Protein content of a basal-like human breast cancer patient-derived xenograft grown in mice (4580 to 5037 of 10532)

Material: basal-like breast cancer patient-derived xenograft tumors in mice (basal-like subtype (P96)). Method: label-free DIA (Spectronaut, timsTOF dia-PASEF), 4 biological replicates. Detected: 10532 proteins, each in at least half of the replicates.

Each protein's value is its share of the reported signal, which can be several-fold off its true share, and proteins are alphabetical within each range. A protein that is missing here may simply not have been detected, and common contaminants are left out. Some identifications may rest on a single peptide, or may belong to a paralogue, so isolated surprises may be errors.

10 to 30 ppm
Aladin (Aaas) from Mus musculus; ATP-binding cassette sub-family B member 10, mitochondrial (ABCB10) from Homo sapiens; ATP-binding cassette sub-family B member 6 (ABCB6) from Homo sapiens; Tyrosine-protein kinase ABL2 (ABL2) from Homo sapiens; Short/branched chain specific acyl-CoA dehydrogenase, mitochondrial (ACADSB) from Homo sapiens; Arf-GAP with coiled-coil, ANK repeat and PH domain-containing protein 2 (ACAP2) from Homo sapiens; Aminoacylase-1 (Acy1) from Mus musculus; Disintegrin and metalloproteinase domain-containing protein 10 (ADAM10) from Homo sapiens; Disintegrin and metalloproteinase domain-containing protein 17 (ADAM17) from Homo sapiens; Disintegrin and metalloproteinase domain-containing protein 9 (ADAM9) from Homo sapiens; Acireductone dioxygenase (Adi1) from Mus musculus; AF4/FMR2 family member 4 (AFF4) from Homo sapiens; Alkyldihydroxyacetonephosphate synthase, peroxisomal (AGPS) from Homo sapiens; Transcription factor Gibbin (AHDC1) from Homo sapiens; Activator of 90 kDa heat shock protein ATPase homolog 1 (Ahsa1) from Mus musculus; A-kinase anchor protein 17A (AKAP17A) from Homo sapiens; A-kinase anchor protein 9 (Akap9) from Mus musculus; A-kinase anchor protein 9 (AKAP9) from Homo sapiens; Mitochondrial 10-formyltetrahydrofolate dehydrogenase (ALDH1L2) from Homo sapiens; 4-trimethylaminobutyraldehyde dehydrogenase (Aldh9a1) from Mus musculus.
UDP-N-acetylglucosamine transferase subunit ALG13 (ALG13) from Homo sapiens; RNA demethylase ALKBH5 (Alkbh5) from Mus musculus; Alkaline phosphatase, tissue-nonspecific isozyme (ALPL) from Homo sapiens; Anaphase-promoting complex subunit 5 (ANAPC5) from Homo sapiens; Annexin A7 (Anxa7) from Mus musculus; AP-1 complex subunit beta-1 (Ap1b1) from Mus musculus; Apolipoprotein D (Apod) from Mus musculus; Apolipoprotein L2 (APOL2) from Homo sapiens; Serine/threonine-protein kinase A-Raf (ARAF) from Homo sapiens; Brefeldin A-inhibited guanine nucleotide-exchange protein 3 (ARFGEF3) from Homo sapiens; Rho GTPase-activating protein 1 (Arhgap1) from Mus musculus; Rho GTPase-activating protein 18 (ARHGAP18) from Homo sapiens; Rho GTPase-activating protein 5 (ARHGAP5) from Homo sapiens; Rho guanine nucleotide exchange factor 40 (ARHGEF40) from Homo sapiens; E3 ubiquitin-protein ligase ARIH2 (ARIH2) from Homo sapiens; ARL14 effector protein (ARL14EP) from Homo sapiens; Actin-related protein 2/3 complex subunit 1B (ARPC1B) from Homo sapiens; Arsenite methyltransferase (AS3MT) from Homo sapiens; Ankyrin repeat and SOCS box protein 6 (ASB6) from Homo sapiens; Autophagy-related protein 16-1 (ATG16L1) from Homo sapiens.
Ubiquitin-like modifier-activating enzyme ATG7 (ATG7) from Homo sapiens; Atrophin-1 (ATN1) from Homo sapiens; ATP synthase F(1) complex subunit gamma, mitochondrial (Atp5f1c) from Mus musculus; ATP synthase F(0) complex subunit f, mitochondrial (Atp5mf) from Mus musculus; ATP synthase F(0) complex subunit j, mitochondrial (ATP5MJ) from Homo sapiens; V-type proton ATPase subunit B, kidney isoform (ATP6V1B1) from Homo sapiens; V-type proton ATPase subunit C 1 (Atp6v1c1) from Mus musculus; Probable phospholipid-transporting ATPase IIA (ATP9A) from Homo sapiens; Aurora kinase B (AURKB) from Homo sapiens; BEN domain-containing protein 3 (BEND3) from Homo sapiens; BICD family-like cargo adapter 2 (BICDL2) from Homo sapiens; BRD4-interacting chromatin-remodeling complex-associated protein-like (BICRAL) from Homo sapiens; Biogenesis of lysosome-related organelles complex 1 subunit 6 (BLOC1S6) from Homo sapiens; Bone morphogenetic protein 1 (Bmp1) from Mus musculus; BMP-2-inducible protein kinase (BMP2K) from Homo sapiens; BCL2/adenovirus E1B 19 kDa protein-interacting protein 2 (BNIP2) from Homo sapiens; Biorientation of chromosomes in cell division protein 1-like 1 (BOD1L1) from Homo sapiens; Basigin (Bsg) from Mus musculus; Uncharacterized protein C1orf226 (C1orf226) from Homo sapiens; C2 domain-containing protein 5 (C2CD5) from Homo sapiens.
F-actin-uncapping protein LRRC16A (Carmil1) from Mus musculus; Caspase-7 (CASP7) from Homo sapiens; Caveolae-associated protein 2 (Cavin2) from Mus musculus; 3-oxoacyl-[acyl-carrier-protein] reductase (CBR4) from Homo sapiens; Chromobox protein homolog 2 (CBX2) from Homo sapiens; Coiled-coil domain-containing protein 43 (CCDC43) from Homo sapiens; Mitochondrial potassium channel (CCDC51) from Homo sapiens; Cyclin-K (CCNK) from Homo sapiens; Cyclin-L1 (CCNL1) from Homo sapiens; Cyclin-T2 (CCNT2) from Homo sapiens; CD63 antigen (CD63) from Homo sapiens; Codanin-1 (CDAN1) from Homo sapiens; Hsp90 co-chaperone Cdc37-like 1 (CDC37L1) from Homo sapiens; Cdc42 effector protein 4 (CDC42EP4) from Homo sapiens; Cyclin-dependent kinase 12 (CDK12) from Homo sapiens; Cyclin-dependent kinase 16 (CDK16) from Homo sapiens; Cyclin-dependent kinase 18 (CDK18) from Homo sapiens; Chromodomain Y-like protein (CDYL) from Homo sapiens; Centromere protein C (CENPC) from Homo sapiens; Centromere protein F (CENPF) from Homo sapiens.
Centrosomal protein of 170 kDa protein B (CEP170B) from Homo sapiens; Chromatin assembly factor 1 subunit A (CHAF1A) from Homo sapiens; Small ribosomal subunit protein mS37 (CHCHD1) from Homo sapiens; MICOS complex subunit MIC25 (CHCHD6) from Homo sapiens; Chromodomain-helicase-DNA-binding protein 8 (CHD8) from Homo sapiens; Choline/ethanolamine kinase (Chkb) from Mus musculus; Probable cytosolic iron-sulfur protein assembly protein CIAO1 (CIAO1) from Homo sapiens; Cytosolic iron-sulfur assembly component 2A (CIAO2A) from Homo sapiens; CLIP-associating protein 2 (CLASP2) from Homo sapiens; Protein CMSS1 (CMSS1) from Homo sapiens; Calponin-1 (CNN1) from Homo sapiens; CCR4-NOT transcription complex subunit 4 (CNOT4) from Homo sapiens; Cytochrome c oxidase assembly factor 4 homolog, mitochondrial (COA4) from Homo sapiens; Conserved oligomeric Golgi complex subunit 2 (COG2) from Homo sapiens; Conserved oligomeric Golgi complex subunit 8 (COG8) from Homo sapiens; Coilin (COIL) from Homo sapiens; Collagen alpha-1(III) chain (Col3a1) from Mus musculus; COMM domain-containing protein 3 (COMMD3) from Homo sapiens; COMM domain-containing protein 5 (Commd5) from Mus musculus; COMM domain-containing protein 5 (COMMD5) from Homo sapiens.
Catechol O-methyltransferase domain-containing protein 1 (COMTD1) from Homo sapiens; Coatomer subunit beta (Copb1) from Mus musculus; Coronin-1B (Coro1b) from Mus musculus; Cytochrome c oxidase assembly protein COX19 (COX19) from Homo sapiens; Carboxypeptidase B2 (Cpb2) from Mus musculus; Carboxypeptidase N catalytic chain (Cpn1) from Mus musculus; Cysteine and glycine-rich protein 2 (Csrp2) from Mus musculus; Transcriptional repressor CTCF (CTCF) from Homo sapiens; Cullin-7 (CUL7) from Homo sapiens; Cullin-9 (CUL9) from Homo sapiens; Cytochrome b-245 chaperone 1 (CYBC1) from Homo sapiens; Cytoplasmic FMR1-interacting protein 1 (Cyfip1) from Mus musculus; D-2-hydroxyglutarate dehydrogenase, mitochondrial (D2HGDH) from Homo sapiens; Death domain-associated protein 6 (DAXX) from Homo sapiens; DDB1- and CUL4-associated factor 5 (DCAF5) from Homo sapiens; ATP-dependent RNA helicase DDX3X (Ddx3x) from Mus musculus; ATP-dependent RNA helicase DDX51 (DDX51) from Homo sapiens; ATP-dependent RNA helicase DDX54 (DDX54) from Homo sapiens; Diacylglycerol kinase zeta (DGKZ) from Homo sapiens; ATP-dependent RNA helicase DHX29 (DHX29) from Homo sapiens.
Protein diaphanous homolog 1 (Diaph1) from Mus musculus; Protein kintoun (DNAAF2) from Homo sapiens; DnaJ homolog subfamily C member 8 (DNAJC8) from Homo sapiens; Dedicator of cytokinesis protein 9 (DOCK9) from Homo sapiens; Protein DOP1B (DOP1B) from Homo sapiens; Protein DPCD (DPCD) from Homo sapiens; Dolichol-phosphate mannosyltransferase subunit 3 (DPM3) from Homo sapiens; Desmocollin-2 (DSC2) from Homo sapiens; tRNA-dihydrouridine(47) synthase [NAD(P)(+)]-like (DUS3L) from Homo sapiens; Dual specificity protein phosphatase 9 (DUSP9) from Homo sapiens; Segment polarity protein dishevelled homolog DVL-2 (DVL2) from Homo sapiens; Dynein light chain Tctex-type protein 2 (Dynlt2) from Mus musculus; ER degradation-enhancing alpha-mannosidase-like protein 3 (EDEM3) from Homo sapiens; EGF-containing fibulin-like extracellular matrix protein 2 (Efemp2) from Mus musculus; Eukaryotic translation initiation factor 4E transporter (EIF4ENIF1) from Homo sapiens; ETS-related transcription factor Elf-2 (ELF2) from Homo sapiens; ETS-related transcription factor Elf-3 (ELF3) from Homo sapiens; E1A-binding protein p400 (EP400) from Homo sapiens; Band 4.1-like protein 1 (EPB41L1) from Homo sapiens; Epsin-3 (EPN3) from Homo sapiens.
Exosome complex component RRP46 (EXOSC5) from Homo sapiens; FAS-associated factor 1 (Faf1) from Mus musculus; FAS-associated factor 2 (FAF2) from Homo sapiens; Protein FAM3C (FAM3C) from Homo sapiens; FAST kinase domain-containing protein 5, mitochondrial (FASTKD5) from Homo sapiens; Fibrillin-1 (Fbn1) from Mus musculus; F-BAR domain only protein 2 (FCHO2) from Homo sapiens; Fasciculation and elongation protein zeta-2 (FEZ2) from Homo sapiens; FHF complex subunit HOOK interacting protein 2A (FHIP2A) from Homo sapiens; Four and a half LIM domains protein 3 (Fhl3) from Mus musculus; Fidgetin-like protein 1 (FIGNL1) from Homo sapiens; Peptidyl-prolyl cis-trans isomerase FKBP11 (FKBP11) from Homo sapiens; Forkhead box protein O3 (Foxo3) from Mus musculus; Fucose-1-phosphate guanylyltransferase (FPGT) from Homo sapiens; Lysosomal alpha-glucosidase (Gaa) from Mus musculus; Polypeptide N-acetylgalactosaminyltransferase 1 (GALNT1) from Homo sapiens; Polypeptide N-acetylgalactosaminyltransferase 3 (GALNT3) from Homo sapiens; 2-amino-3-ketobutyrate coenzyme A ligase, mitochondrial (GCAT) from Homo sapiens; GTP cyclohydrolase 1 feedback regulatory protein (GCHFR) from Homo sapiens; Glycine cleavage system H protein, mitochondrial (GCSH) from Homo sapiens.
GDP-D-glucose phosphorylase 1 (GDPGP1) from Homo sapiens; Gem-associated protein 7 (GEMIN7) from Homo sapiens; DNA replication complex GINS protein SLD5 (GINS4) from Homo sapiens; Lactoylglutathione lyase (Glo1) from Mus musculus; Glyoxalase domain-containing protein 4 (Glod4) from Mus musculus; Glycosyltransferase 8 domain-containing protein 1 (GLT8D1) from Homo sapiens; Mannose-1-phosphate guanylyltransferase catalytic subunit beta (Gmppb) from Mus musculus; Guanine nucleotide-binding protein G(q) subunit alpha (GNAQ) from Homo sapiens; G patch domain-containing protein 8 (GPATCH8) from Homo sapiens; Glycerol-3-phosphate dehydrogenase [NAD(+)], cytoplasmic (GPD1) from Homo sapiens; Glutathione peroxidase 7 (GPX7) from Homo sapiens; GRAM domain-containing protein 2B (GRAMD2B) from Homo sapiens; Glyoxylate reductase/hydroxypyruvate reductase (Grhpr) from Mus musculus; Glutathione S-transferase theta-2B (GSTT2B) from Homo sapiens; Transcription initiation factor IIE subunit beta (GTF2E2) from Homo sapiens; Putative GTP-binding protein 6 (GTPBP6) from Homo sapiens; Histone H1.2 (H1-2) from Homo sapiens; 2-hydroxyacyl-CoA lyase 1 (HACL1) from Homo sapiens; HAUS augmin-like complex subunit 4 (HAUS4) from Homo sapiens; HAUS augmin-like complex subunit 6 (HAUS6) from Homo sapiens.
Guanosine-3',5'-bis(diphosphate) 3'-pyrophosphohydrolase MESH1 (HDDC3) from Homo sapiens; E3 ubiquitin-protein ligase HECTD3 (Hectd3) from Mus musculus; Heparan-alpha-glucosaminide N-acetyltransferase (HGSNAT) from Homo sapiens; Hexokinase-2 (HK2) from Homo sapiens; High mobility group nucleosome-binding domain-containing protein 4 (HMGN4) from Homo sapiens; Protein Hook homolog 3 (HOOK3) from Homo sapiens; Heat shock 70 kDa protein 13 (HSPA13) from Homo sapiens; Heat shock 70 kDa protein 1-like (HSPA1L) from Homo sapiens; Heat shock protein beta-6 (Hspb6) from Mus musculus; Huntingtin (HTT) from Homo sapiens; Interferon-activable protein 204 (Ifi204) from Mus musculus; Interferon-induced helicase C domain-containing protein 1 (IFIH1) from Homo sapiens; Insulin-like growth factor-binding protein 3 (Igfbp3) from Mus musculus; 2-hydroxyacyl-CoA lyase 2 (Ilvbl) from Mus musculus; Integrator complex subunit 12 (INTS12) from Homo sapiens; IQ motif and SEC7 domain-containing protein 1 (IQSEC1) from Homo sapiens; Interleukin-1 receptor-associated kinase 1 (IRAK1) from Homo sapiens; Interferon regulatory factor 3 (IRF3) from Homo sapiens; Iroquois-class homeodomain protein IRX-5 (IRX5) from Homo sapiens; Integrin alpha-V (Itgav) from Mus musculus.
Inositol-tetrakisphosphate 1-kinase (ITPK1) from Homo sapiens; KH homology domain-containing protein 4 (KHDC4) from Homo sapiens; Kinesin-like protein KIF14 (KIF14) from Homo sapiens; Kinesin-like protein KIF16B (KIF16B) from Homo sapiens; Kinesin-like protein KIF22 (KIF22) from Homo sapiens; Kinesin-like protein KIF3B (KIF3B) from Homo sapiens; Kinesin-associated protein 3 (KIFAP3) from Homo sapiens; DNA/RNA-binding protein KIN17 (KIN) from Homo sapiens; Kelch domain-containing protein 4 (KLHDC4) from Homo sapiens; Kelch-like protein 9 (KLHL9) from Homo sapiens; Kallikrein-6 (KLK6) from Homo sapiens; Importin subunit beta-1 (Kpnb1) from Mus musculus; Serine beta-lactamase-like protein LACTB, mitochondrial (Lactb) from Mus musculus; La-related protein 4 (LARP4) from Homo sapiens; LIM and SH3 domain protein 1 (Lasp1) from Mus musculus; Lipopolysaccharide-binding protein (Lbp) from Mus musculus; Lethal(2) giant larvae protein homolog 1 (LLGL1) from Homo sapiens; Lon protease homolog 2, peroxisomal (LONP2) from Homo sapiens; Leucine-rich repeats and immunoglobulin-like domains protein 1 (LRIG1) from Homo sapiens; Leucine-rich repeat-containing protein 26 (LRRC26) from Homo sapiens.
Volume-regulated anion channel subunit LRRC8A (LRRC8A) from Homo sapiens; Volume-regulated anion channel subunit LRRC8E (LRRC8E) from Homo sapiens; Leucine-rich repeat flightless-interacting protein 2 (Lrrfip2) from Mus musculus; Lactotransferrin (Ltf) from Mus musculus; E3 ubiquitin-protein ligase listerin (LTN1) from Homo sapiens; LysM and putative peptidoglycan-binding domain-containing protein 1 (LYSMD1) from Homo sapiens; Protein MAL2 (MAL2) from Homo sapiens; Microtubule-associated protein 1S (Map1s) from Mus musculus; Mitogen-activated protein kinase kinase kinase 7 (MAP3K7) from Homo sapiens; C-Jun-amino-terminal kinase-interacting protein 3 (MAPK8IP3) from Homo sapiens; Mannose-binding protein C (Mbl2) from Mus musculus; Muscleblind-like protein 2 (Mbnl2) from Mus musculus; Calcium uniporter protein, mitochondrial (MCU) from Homo sapiens; Mediator of RNA polymerase II transcription subunit 20 (MED20) from Homo sapiens; Myocyte-specific enhancer factor 2D (MEF2D) from Homo sapiens; 12S rRNA N(4)-cytidine methyltransferase METTL15 (METTL15) from Homo sapiens; MORC family CW-type zinc finger protein 3 (MORC3) from Homo sapiens; Mannose-P-dolichol utilization defect 1 protein (MPDU1) from Homo sapiens; Large ribosomal subunit protein mL54 (MRPL54) from Homo sapiens; Small ribosomal subunit protein uS3m (MRPS24) from Homo sapiens.
Mitochondrial amidoxime-reducing component 1 (MTARC1) from Homo sapiens; C-1-tetrahydrofolate synthase, cytoplasmic (Mthfd1) from Mus musculus; Phosphatidylinositol-3,5-bisphosphate 3-phosphatase MTMR14 (MTMR14) from Homo sapiens; Phosphatidylinositol-3,5-bisphosphate 3-phosphatase MTMR6 (MTMR6) from Homo sapiens; Myotrophin (Mtpn) from Mus musculus; Mitochondrial transcription rescue factor 1 (MTRES1) from Homo sapiens; Myosin-binding protein C, slow-type (MYBPC1) from Homo sapiens; Myeloid differentiation primary response protein MyD88 (MYD88) from Homo sapiens; Myosin-10 (Myh10) from Mus musculus; N-alpha-acetyltransferase 40 (NAA40) from Homo sapiens; N-acetylneuraminate-9-phosphate synthase (Nans) from Mus musculus; Alpha-soluble NSF attachment protein (Napa) from Mus musculus; RNA cytidine acetyltransferase (Nat10) from Mus musculus; Neuron navigator 1 (NAV1) from Homo sapiens; Nuclear receptor corepressor 1 (NCOR1) from Homo sapiens; Nuclear receptor corepressor 2 (NCOR2) from Homo sapiens; NADH dehydrogenase [ubiquinone] 1 alpha subcomplex subunit 2 (Ndufa2) from Mus musculus; NADH dehydrogenase [ubiquinone] 1 beta subcomplex subunit 10 (Ndufb10) from Mus musculus; NADH dehydrogenase [ubiquinone] 1 subunit C2 (NDUFC2) from Homo sapiens; LIM zinc-binding domain-containing Nebulette (Nebl) from Mus musculus.
Nebulette (NEBL) from Homo sapiens; Adaptin ear-binding coat-associated protein 1 (Necap1) from Mus musculus; Nectin-1 (NECTIN1) from Homo sapiens; Neurofascin (NFASC) from Homo sapiens; Nuclear factor related to kappa-B-binding protein (NFRKB) from Homo sapiens; Neuroguidin (NGDN) from Homo sapiens; Neutrophilic granule protein (Ngp) from Mus musculus; Nipped-B-like protein (NIPBL) from Homo sapiens; Protein naked cuticle homolog 2 (Nkd2) from Mus musculus; 60S ribosomal export protein NMD3 (NMD3) from Homo sapiens; NmrA-like family domain-containing protein 1 (NMRAL1) from Homo sapiens; Nocturnin (NOCT) from Homo sapiens; U3 small nucleolar RNA-associated protein NOL7 (NOL7) from Homo sapiens; Nucleolar and coiled-body phosphoprotein 1 (Nolc1) from Mus musculus; Nucleolar protein 14 (NOP14) from Homo sapiens; Ribosyldihydronicotinamide dehydrogenase [quinone] (Nqo2) from Mus musculus; Kinetochore-associated protein NSL1 homolog (NSL1) from Homo sapiens; Iron-sulfur cluster transfer protein NUBPL (NUBPL) from Homo sapiens; U8 snoRNA-decapping enzyme (NUDT16) from Homo sapiens; U8 snoRNA-decapping enzyme (Nudt16) from Mus musculus.
Out at first protein homolog (OAF) from Homo sapiens; Occludin (OCLN) from Homo sapiens; Inositol polyphosphate 5-phosphatase OCRL (OCRL) from Homo sapiens; Olfactory receptor 4K3 (OR4K3) from Homo sapiens; Origin recognition complex subunit 3 (ORC3) from Homo sapiens; Origin recognition complex subunit 5 (ORC5) from Homo sapiens; Osteoclast-stimulating factor 1 (Ostf1) from Mus musculus; Prolyl 3-hydroxylase 1 (P3h1) from Mus musculus; Partitioning defective 6 homolog beta (PARD6B) from Homo sapiens; mRNA (2'-O-methyladenosine-N(6)-)-methyltransferase (PCIF1) from Homo sapiens; Prenylcysteine oxidase 1-like (PCYOX1L) from Homo sapiens; N-acetylmuramoyl-L-alanine amidase (Pglyrp2) from Mus musculus; Pleckstrin homology-like domain family B member 1 (PHLDB1) from Homo sapiens; Phosphatidylinositol 4-kinase type 2-alpha (PI4K2A) from Homo sapiens; Phosphatidylinositol 4-phosphate 5-kinase type-1 alpha (PIP5K1A) from Homo sapiens; Pleckstrin homology domain-containing family A member 1 (PLEKHA1) from Homo sapiens; Pleckstrin homology domain-containing family A member 5 (PLEKHA5) from Homo sapiens; Perilipin-2 (Plin2) from Mus musculus; Procollagen-lysine,2-oxoglutarate 5-dioxygenase 2 (Plod2) from Mus musculus; Plexin domain-containing protein 2 (PLXDC2) from Homo sapiens.
Plexin-D1 (PLXND1) from Homo sapiens; GDP-fucose protein O-fucosyltransferase 2 (Pofut2) from Mus musculus; DNA polymerase alpha subunit B (POLA2) from Homo sapiens; Nuclear envelope pore membrane protein POM 121 (POM121) from Homo sapiens; Protein O-mannose kinase (POMK) from Homo sapiens; Ribonuclease P protein subunit p29 (POP4) from Homo sapiens; Ribonuclease P protein subunit p20 (POP7) from Homo sapiens; Protein phosphatase 1 regulatory subunit 7 (Ppp1r7) from Mus musculus; Neurabin-1 (PPP1R9A) from Homo sapiens; Prolargin (PRELP) from Homo sapiens; 5'-AMP-activated protein kinase subunit beta-1 (PRKAB1) from Homo sapiens; Protein kinase C iota type (PRKCI) from Homo sapiens; Protein arginine N-methyltransferase 3 (PRMT3) from Homo sapiens; Prominin-2 (PROM2) from Homo sapiens; Proline-rich protein 36 (PRR36) from Homo sapiens; Prostamide/prostaglandin F synthase (PRXL2B) from Homo sapiens; Phosphoserine aminotransferase (PSAT1) from Homo sapiens; Proteasome subunit beta type-10 (PSMB10) from Homo sapiens; Pentatricopeptide repeat-containing protein 1, mitochondrial (PTCD1) from Homo sapiens; N-acetyltaurine hydrolase (PTER) from Homo sapiens.
Tyrosine-protein phosphatase non-receptor type 9 (PTPN9) from Homo sapiens; Peroxisomal membrane protein 4 (PXMP4) from Homo sapiens; Glycogen phosphorylase, brain form (Pygb) from Mus musculus; Glycogen phosphorylase, liver form (PYGL) from Homo sapiens; Queuine tRNA-ribosyltransferase accessory subunit 2 (QTRT2) from Homo sapiens; Ras-related protein Rab-23 (RAB23) from Homo sapiens; Ras-related protein Rab-7L1 (RAB29) from Homo sapiens; Ras-related protein Rab-8B (RAB8B) from Homo sapiens; Ankycorbin (Rai14) from Mus musculus; E3 SUMO-protein ligase RanBP2 (Ranbp2) from Mus musculus; RanBP-type and C3HC4-type zinc finger-containing protein 1 (RBCK1) from Homo sapiens; Retinol dehydrogenase 11 (Rdh11) from Mus musculus; Receptor expression-enhancing protein 3 (REEP3) from Homo sapiens; Receptor expression-enhancing protein 4 (REEP4) from Homo sapiens; RAB11-binding protein RELCH (RELCH) from Homo sapiens; Retroelement silencing factor 1 (Resf1) from Mus musculus; MHC class II regulatory factor RFX1 (RFX1) from Homo sapiens; DNA-binding protein RFX5 (RFX5) from Homo sapiens; RAD50-interacting protein 1 (RINT1) from Homo sapiens; Required for meiotic nuclear division protein 1 homolog (RMND1) from Homo sapiens.
Rho-associated protein kinase 2 (ROCK2) from Homo sapiens; Ribosome production factor 1 (RPF1) from Homo sapiens; Ribonuclease P protein subunit p25 (RPP25) from Homo sapiens; Ribonuclease P protein subunit p38 (RPP38) from Homo sapiens; Ribonuclease P protein subunit p40 (RPP40) from Homo sapiens; Ribosomal protein S6 kinase beta-2 (RPS6KB2) from Homo sapiens; Regulatory-associated protein of mTOR (RPTOR) from Homo sapiens; Protein S100-A8 (S100a8) from Mus musculus; Serine--tRNA ligase, cytoplasmic (Sars1) from Mus musculus; Lysosome membrane protein 2 (Scarb2) from Mus musculus; Stromal cell-derived factor 2-like protein 1 (Sdf2l1) from Mus musculus; Succinate dehydrogenase assembly factor 4, mitochondrial (SDHAF4) from Homo sapiens; Selenoprotein N (SELENON) from Homo sapiens; Septin-2 (Septin2) from Mus musculus; Glia-derived nexin (SERPINE2) from Homo sapiens; Histone-lysine N-methyltransferase SETD1A (SETD1A) from Homo sapiens; Histone-lysine N-methyltransferase SETDB1 (SETDB1) from Homo sapiens; Splicing factor, suppressor of white-apricot homolog (SFSWAP) from Homo sapiens; Sphingosine-1-phosphate lyase 1 (Sgpl1) from Mus musculus; SH3 and multiple ankyrin repeat domains protein 2 (SHANK2) from Homo sapiens.
Sedoheptulokinase (SHPK) from Homo sapiens; Serine/threonine-protein kinase SIK3 (SIK3) from Homo sapiens; NAD-dependent protein deacetylase sirtuin-1 (SIRT1) from Homo sapiens; Mitochondrial adenyl nucleotide antiporter SLC25A24 (Slc25a24) from Mus musculus; Acetyl-coenzyme A transporter 1 (SLC33A1) from Homo sapiens; UDP-galactose translocator (SLC35A2) from Homo sapiens; Choline transporter-like protein 2 (SLC44A2) from Homo sapiens; Nonsense-mediated mRNA decay factor SMG5 (Smg5) from Mus musculus; Nonsense-mediated mRNA decay factor SMG8 (SMG8) from Homo sapiens; Sphingomyelin phosphodiesterase 4 (Smpd4) from Mus musculus; Histone-lysine N-methyltransferase SMYD3 (SMYD3) from Homo sapiens; Transcription factor Sp6 (SP6) from Homo sapiens; SPARC-like protein 1 (SPARCL1) from Homo sapiens; Serine racemase (SRR) from Homo sapiens; Hsc70-interacting protein (St13) from Mus musculus; StAR-related lipid transfer protein 7, mitochondrial (STARD7) from Homo sapiens; Serine/threonine-protein kinase 25 (STK25) from Homo sapiens; Striatin-interacting protein 1 (STRIP1) from Homo sapiens; Syntaxin-12 (Stx12) from Mus musculus; Syntaxin-17 (STX17) from Homo sapiens.
Syntaxin-4 (STX4) from Homo sapiens; Sin3 histone deacetylase corepressor complex component SDS3 (SUDS3) from Homo sapiens; Sulfite oxidase, mitochondrial (SUOX) from Homo sapiens; Surfeit locus protein 1 (SURF1) from Homo sapiens; Tyrosine-protein kinase SYK (SYK) from Homo sapiens; Synaptogyrin-2 (SYNGR2) from Homo sapiens; Synaptopodin (Synpo) from Mus musculus; Transforming acidic coiled-coil-containing protein 2 (TACC2) from Homo sapiens; Transcription initiation factor TFIID subunit 10 (TAF10) from Homo sapiens; Transport and Golgi organization protein 2 homolog (TANGO2) from Homo sapiens; Antigen peptide transporter 1 (TAP1) from Homo sapiens; Protein TASOR 2 (TASOR2) from Homo sapiens; TBC1 domain family member 17 (TBC1D17) from Homo sapiens; TBC1 domain family member 23 (TBC1D23) from Homo sapiens; TBC1 domain family member 2B (TBC1D2B) from Homo sapiens; Serine/threonine-protein kinase TBK1 (TBK1) from Homo sapiens; Transcription factor 20 (TCF20) from Homo sapiens; Terminal nucleotidyltransferase 4B (TENT4B) from Homo sapiens; Tuftelin-interacting protein 11 (TFIP11) from Homo sapiens; Transforming growth factor beta-2 proprotein (Tgfb2) from Mus musculus.
Thiamine-triphosphatase (THTPA) from Homo sapiens; Mitochondrial import inner membrane translocase subunit Tim13 (Timm13) from Mus musculus; Mitochondrial import inner membrane translocase subunit Tim21 (TIMM21) from Homo sapiens; Transmembrane protein 115 (TMEM115) from Homo sapiens; Transmembrane protein 168 (TMEM168) from Homo sapiens; Transmembrane protein 192 (TMEM192) from Homo sapiens; Transmembrane protein 201 (TMEM201) from Homo sapiens; Transmembrane protein 205 (TMEM205) from Homo sapiens; Transmembrane protein 223 (TMEM223) from Homo sapiens; Transmembrane protein 41A (TMEM41A) from Homo sapiens; Transmembrane protein 41B (TMEM41B) from Homo sapiens; Mechanosensitive cation channel TMEM63B (TMEM63B) from Homo sapiens; Transmembrane protein 87A (TMEM87A) from Homo sapiens; Proton-transporting V-type ATPase complex assembly regulator TMEM9 (TMEM9) from Homo sapiens; Thymosin beta-15A (TMSB15A/TMSB15B) from Homo sapiens; Trinucleotide repeat-containing gene 6B protein (TNRC6B) from Homo sapiens; Tensin-1 (TNS1) from Homo sapiens; TOM1-like protein 1 (TOM1L1) from Homo sapiens; Mitochondrial import receptor subunit TOM7 homolog (TOMM7) from Homo sapiens; DNA topoisomerase 3-beta-1 (TOP3B) from Homo sapiens.
Torsin-3A (TOR3A) from Homo sapiens; Tumor protein D52 (Tpd52) from Mus musculus; Trafficking protein particle complex subunit 2 (TRAPPC2/TRAPPC2B) from Homo sapiens; Trafficking protein particle complex subunit 8 (TRAPPC8) from Homo sapiens; Triple functional domain protein (TRIO) from Homo sapiens; tRNA (adenine(58)-N(1))-methyltransferase, mitochondrial (TRMT61B) from Homo sapiens; tRNA 2'-phosphotransferase 1 (TRPT1) from Homo sapiens; Translocator protein (TSPO) from Homo sapiens; Tetratricopeptide repeat protein 13 (TTC13) from Homo sapiens; Tetratricopeptide repeat protein 38 (Ttc38) from Mus musculus; Tubulin alpha chain-like 3 (TUBAL3) from Homo sapiens; UDP-N-acetylhexosamine pyrophosphorylase-like protein 1 (Uap1l1) from Mus musculus; Ubiquitin-associated protein 1 (UBAP1) from Homo sapiens; UBX domain-containing protein 6 (UBXN6) from Homo sapiens; Uracil-DNA glycosylase (UNG) from Homo sapiens; Up-regulator of cell proliferation (URGCP) from Homo sapiens; Ubiquitin carboxyl-terminal hydrolase 19 (USP19) from Homo sapiens; Ubiquitin carboxyl-terminal hydrolase 5 (Usp5) from Mus musculus; Ubiquitin carboxyl-terminal hydrolase 8 (USP8) from Homo sapiens; Guanine nucleotide exchange factor VAV2 (VAV2) from Homo sapiens.
Vascular endothelial zinc finger 1 (VEZF1) from Homo sapiens; Syndetin (VPS50) from Homo sapiens; Serine/threonine-protein kinase VRK2 (VRK2) from Homo sapiens; Tryptophan--tRNA ligase, mitochondrial (WARS2) from Homo sapiens; WASH complex subunit 5 (WASHC5) from Homo sapiens; WD repeat domain phosphoinositide-interacting protein 4 (WDR45) from Homo sapiens; WD repeat-containing protein 81 (WDR81) from Homo sapiens; E3 ubiquitin-protein ligase XIAP (XIAP) from Homo sapiens; Xylulose kinase (XYLB) from Homo sapiens; Splicing factor YJU2 (YJU2) from Homo sapiens; 3'-5' RNA helicase YTHDC2 (Ythdc2) from Mus musculus; Zinc finger CCCH domain-containing protein 18 (ZC3H18) from Homo sapiens; Palmitoyltransferase ZDHHC13 (ZDHHC13) from Homo sapiens; Zinc finger MYND domain-containing protein 11 (ZMYND11) from Homo sapiens; Zinc finger protein 131 (ZNF131) from Homo sapiens; Cytoplasmic 60S subunit biogenesis factor ZNF622 (Znf622) from Mus musculus; Zinc finger HIT domain-containing protein 2 (ZNHIT2) from Homo sapiens; Zinc finger SWIM domain-containing protein 8 (ZSWIM8) from Homo sapiens.